# PP_4214, Aminotransferase, class V, Pseudomonas putida

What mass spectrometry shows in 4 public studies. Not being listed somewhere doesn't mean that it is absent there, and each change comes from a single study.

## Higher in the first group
• Pseudomonas putida KT2440 wild-type strain cultures | acetate vs glucose as carbon source | 4.7x (n=3)
• cells of engineered Pseudomonas putida KT2440 strains | evolved strain LSM1 vs parental strain JE3692, both in glucose minimal medium | quantified only in Evolved glucose (n=4)
• Pseudomonas putida KT2440 engineered strain 2595 | 24 h vs 8 h in tubes | quantified only in tube 24 h (n=3)
• Pseudomonas putida KT2440 engineered strain 2595 | 48 h vs 8 h in tubes | quantified only in tube 48 h (n=3)
• genome-reduced Pseudomonas putida KT2440 SEM1.4 cells grown on acetate minimal medium | gacA E197K and fabB L77P double mutant vs parental strain, both grown in 100 mM acetate | quantified only in Double mutant (n=4)